**Glycine max LOC100305549, Kunitz trypsin inhibitor [C6SVL0]**

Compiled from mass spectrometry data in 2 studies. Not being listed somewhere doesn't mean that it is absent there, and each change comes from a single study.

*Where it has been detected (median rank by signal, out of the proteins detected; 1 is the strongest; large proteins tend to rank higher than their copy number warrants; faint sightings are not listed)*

• root; no. 1900 of 5500 (1 study)
• leaf; no. 4000 of 7200 (1 study)

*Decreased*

• flooding (2 days) vs non-flooded, in wild type, in roots including hypocotyl of 4-day-old soybean seedlings, cultivar Enrei: 2.3x (n=3)
• flooding (2 days) vs non-flooded, in mutant line, in roots including hypocotyl of 4-day-old soybean seedlings, flooding-tolerant mutant line: 1.8x (n=3)